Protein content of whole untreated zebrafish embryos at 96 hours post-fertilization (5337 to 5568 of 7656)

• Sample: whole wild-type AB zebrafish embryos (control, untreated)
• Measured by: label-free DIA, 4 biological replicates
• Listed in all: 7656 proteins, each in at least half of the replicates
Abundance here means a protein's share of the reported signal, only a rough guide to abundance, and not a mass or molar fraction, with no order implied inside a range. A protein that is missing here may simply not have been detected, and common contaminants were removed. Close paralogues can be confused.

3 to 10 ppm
symbol	name
aak1a	AP2-associated protein kinase 1 isoform X1
aars2	Alanine--tRNA ligase
abracl	Costars family protein ABRACL
adnpb	Activity-dependent neuroprotector homeobox protein isoform X1
angel2	Protein angel homolog 2
arpin	Arpin
arpp19	cAMP-regulated phosphoprotein 19
asf1bb	Histone chaperone asf1b-B
babam2	BRISC and BRCA1-A complex member 2
basp1	Brain acid soluble protein 1 homolog
bnip1b	BCL2-interacting protein 1b
C3-1	Complement component C3-1
cabin1	Calcineurin-binding protein cabin-1 isoform X1
calcoco1	Calcium-binding and coiled-coil domain-containing protein 1
cbx6b	Uncharacterized protein cbx6b
ccar1	Cell division cycle and apoptosis regulator protein 1 isoform X1
ccdc93	Coiled-coil domain-containing protein 93
CH1073-423L13.1	Large ribosomal subunit protein mL53
clip1a	CAP-GLY domain-containing linker protein 1a
clk-1	5-demethoxyubiquinone hydroxylase, mitochondrial
cmlc2	Myosin light chain 2 Mlc2a
cmn	Calymmin isoform X1
cnpy4	Protein canopy 4
COUP(II)	Nuclear receptor subfamily 2, group F, member 6
cryzl1	Quinone oxidoreductase-like protein 1 isoform X1
cyp27a2	Cytochrome P450 27C1
cyp51	Lanosterol 14-alpha demethylase
dhx37	Activating signal cointegrator 1 complex subunit 3
dhx57	ATP-dependent RNA helicase DHX57 isoform X1
dpf3	Zinc finger protein DPF3
dtd1	D-aminoacyl-tRNA deacylase 1
ehbp1l1b	EH domain-binding protein 1-like 1b
elp2	Elongator complex protein 2
elp4	Elongator complex protein 4
emc3	ER membrane protein complex subunit 3
enpp5	Ectonucleotide pyrophosphatase/phosphodiesterase family member 5 isoform X1
epb49	Dematin
exd3	Exonuclease 3'-5' domain-containing 3
ezh2	Histone-lysine N-methyltransferase EZH2
fa12a04	G patch domain-containing 8
fb75e05	NF-kappa-B-repressing factor
fb77c11	Embryonal Fyn-associated substrate
fc03a11	vitamin-K-epoxide reductase (warfarin-sensitive)
fc21g05	Choline kinase beta
fc27g02	S100 calcium-binding protein U
fc38f05	Double-strand break repair protein
fc51b01	SWI/SNF-related matrix-associated actin-dependent regulator of chromatin subfamily B member 1
fi12c10	Coagulation factor X
fk52a05	Amyloid beta (A4) precursor-like protein 2
fndc3a	Fibronectin type-III domain-containing protein 3A isoform X1
fryb	Protein furry homolog isoform X1
gch1a	GTP cyclohydrolase 1
get1	Guided entry of tail-anchored proteins factor 1
git2b	G protein-coupled receptor kinase interacting ArfGAP 2 isoform X1
golph3	Golgi phosphoprotein 3
gphnb	Gephyrin b isoform X1
hagh	Hydroxyacylglutathione hydrolase, mitochondrial
hpd	4-hydroxyphenylpyruvate dioxygenase
im:6894391	Angiotensin II receptor-associated protein
im:7136239	ATP-binding cassette, sub-family A (ABC1), member 1B
im:7142218	DNA polymerase delta subunit 4
inpp5f	Phosphatidylinositide phosphatase SAC2
iqsec1b	IQ motif and SEC7 domain-containing protein 1 isoform X1
isca1	Iron-sulfur cluster assembly 1 homolog, mitochondrial
lamc3	Laminin subunit gamma-3
ldb2a	LIM domain-binding protein 2 isoform X1
LOC100002814	Protein FAM57B
LOC100330861	Fibulin-7-like
LOC100535067	Proline-rich protein 15-like
LOC101882461	alpha-1,2-Mannosidase
LOC103908739	Protocadherin alpha-C2-like
LOC558202	Transmembrane 9 superfamily member
LOC560360	Phosphatidylinositol 5-phosphate 4-kinase type-2 alpha isoform X1
LOC570903	FERM domain-containing protein 5 isoform X1
LOC797104	Family with sequence similarity 171 member A2b
lpcat3	Lysophospholipid acyltransferase 5 isoform X1
lrp4	Low-density lipoprotein receptor-related protein 4 isoform X1
mao	Amine oxidase [flavin-containing]
map2k4b	Dual specificity mitogen-activated protein kinase kinase 4 isoform X1
mark2b	non-specific serine/threonine protein kinase
mark3b	non-specific serine/threonine protein kinase
med6	Mediator of RNA polymerase II transcription subunit 6
mief1	Mitochondrial dynamics protein MID51
minal	Bifunctional lysine-specific demethylase and histidyl-hydroxylase
mnd1	Meiotic nuclear division protein 1 homolog
mrpl49	Large ribosomal subunit protein mL49
mthfs	5-formyltetrahydrofolate cyclo-ligase
myo5aa	Unconventional myosin-Va
myo6a	Unconventional myosin-VI
narf	Nuclear prelamin A recognition factor
ncam1b	Neural cell adhesion molecule 1b isoform X1
neo1a	Neogenin isoform X1
nfatc3a	Nuclear factor of activated T-cells, cytoplasmic 3
nkapl	FLJ22626-like
nr2c2ap	Nuclear receptor 2C2-associated protein
osbpl7	Oxysterol-binding protein
parl	Presenilins-associated rhomboid-like protein, mitochondrial
pbld	Phenazine biosynthesis like protein domain containing
pcloa	Protein piccolo isoform X1
pdk2a	Protein-serine/threonine kinase
pdxka	Pyridoxal kinase
phactr4a	Phosphatase and actin regulator 4A
phldb2a	Pleckstrin homology-like domain family B member 2 isoform X1
pitpnm2	Membrane-associated phosphatidylinositol transfer protein 2
pkn1a	protein kinase C
pla2g6	phospholipase A2
plcd3a	1-phosphatidylinositol 4,5-bisphosphate phosphodiesterase delta-3-A
plekha8	Pleckstrin homology domain-containing family A member 8
polr3a	DNA-directed RNA polymerase subunit
postna	Periostin
pou2f1b	POU domain protein
pou6f1	POU domain, class 6, transcription factor 1
ppp1r9bb	Neurabin-2
prkaa2	5'-AMP-activated protein kinase catalytic subunit alpha-2
prkar2b	cAMP-dependent protein kinase type II-beta regulatory subunit
prkcdb	Protein kinase C delta type
prkdc	DNA-dependent protein kinase catalytic subunit
prkri	DnaJ (Hsp40) homolog, subfamily C, member 3b precursor
proc	Protein C (Inactivator of coagulation factors Va and VIIIa)
prpf38a	Pre-mRNA-splicing factor 38A
ptpn13	Tyrosine-protein phosphatase non-receptor type 13
ptpro	protein-tyrosine-phosphatase
rab11fip1b	Calponin homology domain-containing protein DDB_G0272472 isoform X1
ralgapb	Ral GTPase-activating protein subunit beta isoform X1
rapgef1b	Rap guanine nucleotide exchange factor 1 isoform X1
rarab	Retinoic acid receptor alpha-B
recql	ATP-dependent DNA helicase
robo1	Roundabout homolog 1 isoform X4
rp42-pen	DCN1-like protein
rpap1	RNA polymerase II-associated protein 1
rph3ab	Rabphilin 3A homolog (mouse), b
rps6ka6	Ribosomal protein S6 kinase alpha-6
rrp15	RRP15-like protein
rxraa/rxrba	Retinoic acid receptor RXR-alpha-A
sb:cb665	Integrin alpha-5 precursor
scml2	Sex comb on midleg-like protein 2 isoform X1
sept5a	Septin
sfrs18	Arginine/serine-rich protein PNISR
sh3glb1b	Endophilin-B1
sh3glb2a	Endophilin-B2 isoform X1
si:	Caldesmon, smooth muscle-like isoform X1
si:ch1073-304j18.2	RNA helicase
si:ch1073-314i13.4	Protein FMC1 homolog
si:ch1073-454h17.1	Uncharacterized protein LOC796475
si:ch211-192e21.1	RWD domain-containing 4
si:ch211-192k9.1	Aquaporin 4
si:ch211-226o13.1	NACHT, LRR and PYD domains-containing protein 12-like
si:ch211-278a6.1	SRC kinase signaling inhibitor 1 isoform X1
si:ch211-89p1.1	Junctional adhesion molecule A
si:ch73-199g24.2	peptidylprolyl isomerase
si:ch73-334d15.4	Potassium voltage-gated channel subfamily C member 2-like
si:dkey-117m1.4	Si:dkey-117m1.4
si:dkey-178e17.3	Somatomedin-B and thrombospondin type-1 domain-containing protein-like isoform X1
si:dkey-189p24.3	HECT-type E3 ubiquitin transferase
si:dkey-208b23.1	Choline/ethanolamine phosphotransferase 1a
si:dkey-21o13.4	ADP/ATP translocase
si:dkey-46n18.7	REST corepressor 1
si:dkey-52o2.2	Zinc finger E-box-binding homeobox 2 isoform X2
si:dkeyp-73b11.8	Kunitz-type U19-barytoxin-Tl1a-like
sierrabraf	non-specific serine/threonine protein kinase
sip1	Gem-associated protein 2
slc17a6a	Vesicular glutamate transporter 2.2
slc25a51b	Solute carrier family 25 member 51-like
slc4a10a	Anion exchange protein
sra1	Steroid receptor RNA activator 1 isoform X1
SSDP1a	Single stranded DNA-binding protein 3a
styxl2	Serine/threonine/tyrosine-interacting-like protein 2
sugp1	SURP and G-patch domain-containing protein 1 isoform X1
taf8	Transcription initiation factor TFIID subunit 8
thap11	THAP domain-containing protein 11
thtpa	Thiamine-triphosphatase
tmem147	BOS complex subunit TMEM147
tmem14c	Transmembrane protein 14C
tnika	TRAF2 and NCK interacting kinase a isoform X1
tnrc6b	Trinucleotide repeat-containing gene 6B protein isoform X1
Tom1l2	Target of Myb protein 1 isoform 1
tox4a	TOX high mobility group box family member 4-A
trappc13	Trafficking protein particle complex subunit 13
trp2	Dct protein
ttc15	Trafficking protein particle complex subunit 12
ttc39b	Tetratricopeptide repeat protein 39B
ubl7b	Ubiquitin-like 7b (Bone marrow stromal cell-derived) isoform X1
use1	Vesicle transport protein USE1
vamp1b	Vesicle-associated membrane protein 1
wapla	WAPL cohesin release factor a
whsc1l1	Histone-lysine N-methyltransferase NSD3 isoform X1
wu:fi29h06	Golgi resident protein GCP60
wu:fi30h12	Integrin beta
wu:fj58e06	Rbl1 protein
wu:fj87a04	Novel protein
xpo4	Exportin-4
ythdc2	RNA helicase
zfyve1	Zinc finger FYVE domain-containing protein 1
zgc:100960	M-phase phosphoprotein 6
zgc:101554	Complement factor H like 2 precursor
zgc:101566	Transmembrane protein 263-B-like
zgc:103559	allantoinase
zgc:103574	Sulfatase-modifying factor 2
zgc:103578	GLI pathogenesis-related 2,-like
zgc:103628	Signal transducing adapter molecule 2
zgc:110020	Endonuclease
zgc:110084	Ribosomal RNA-processing protein 7 homolog A
zgc:112031	Unc-45 homolog A (C. elegans)
zgc:112032	WD repeat-containing protein 13
zgc:113442	Uncharacterized protein LOC503592
zgc:123265	Eukaryotic elongation factor, selenocysteine-tRNA-specific
zgc:136864	UPF0390 protein zgc136864
zgc:136933	Arsenite methyltransferase
zgc:153037	Abhydrolase domain containing 12B
zgc:153208	Protein phosphatase 1 regulatory subunit 14B
zgc:153670	Large ribosomal subunit protein bL35m
zgc:158270	Uncharacterized protein LOC791213
zgc:158361	Phytanoyl-CoA 2-hydroxylase interacting protein-like a isoform X1
zgc:158410	Alpha-2-antiplasmin precursor
zgc:162335	High mobility group 20A
zgc:172250	Dual specificity mitogen-activated protein kinase kinase 2
zgc:194224	Uncharacterized protein C1orf131 homolog
zgc:55557	Homer protein homolog 3
zgc:56178	RNA polymerase II-associated protein 3
zgc:63662	Protein yippee-like
zgc:63947	Glypican 1b
zgc:73144	GTP-binding protein Rheb
zgc:77285	Protein phosphatase 1, regulatory (inhibitor) subunit 2
zgc:77499	COX assembly mitochondrial protein
zgc:77556	Paraoxonase
zgc:85790	Adenylate kinase 4, mitochondrial
zgc:85807	Syntaxin-binding protein 2
zgc:92021	SDS3 homolog, SIN3A corepressor complex component
zgc:92875	SPRY domain-containing 4
zgc:92894	BRCA1-associated protein
zgc:92905	Stathmin
znf384l	Zinc finger protein 384 like isoform X1